**Bacillus subtilis yvrE Putative sugar lactone lactonase YvrE [O34940]**

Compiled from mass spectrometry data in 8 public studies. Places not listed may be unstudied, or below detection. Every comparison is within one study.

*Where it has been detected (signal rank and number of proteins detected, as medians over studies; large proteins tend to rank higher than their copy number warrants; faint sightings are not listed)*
spores and germinating cells [rank 320 of 1500 (1 study)]
spores [rank 480 of 1500 (2 studies, 450 to 500)]
pellicle biofilm [rank 1000 of 2500 (1 study)]
cultured cells [rank 990 of 1700 (2 studies, 680 to 1300)]

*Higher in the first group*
75 g/L surfactin (10 min) vs untreated [Bacillus subtilis strain 168 (KM0) cells grown in mineral salt medium]: 2.4x (n=3)
3% ethanol (60 min) vs untreated [Bacillus subtilis PY79 wild-type cells]: 99x (n=3)
3% ethanol (60 min) vs untreated, in stressosome deletion strain [Bacillus subtilis PY79 cells with clean deletion of rsbRA-rsbS and all other stressosome components]: quantified only in Deletion ethanol (n=3)
15 min at 54 °C vs before heat shock, wild type [Bacillus subtilis cultures grown in LB medium at 37 °C]: 6.6x (n=3)
30 min at 54 °C vs before heat shock, wild type [Bacillus subtilis cultures grown in LB medium at 37 °C]: 8x (n=3)
60 min at 54 °C vs before heat shock, wild type [Bacillus subtilis cultures grown in LB medium at 37 °C]: 4.8x (n=3)
15 min at 54 °C vs before heat shock, ymcA deletion [Bacillus subtilis cultures grown in LB medium at 37 °C]: 4.9x (n=3); this study has 2 more such comparisons
transition phase vs late exponential phase, ymcA deletion [Bacillus subtilis 168 cells grown in LB]: 1.8x (n=4)
transition phase vs late exponential phase, (p)ppGpp0 mutant [Bacillus subtilis 168 cells grown in LB]: quantified only in ppGpp0 transition (n=4)

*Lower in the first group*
20 h vs 8 h of biofilm growth [pellicle biofilm of Bacillus subtilis NCIB 3610]: 7.4x (n=3)
32 h vs 8 h of biofilm growth [pellicle biofilm of Bacillus subtilis NCIB 3610]: 4.9x (n=3)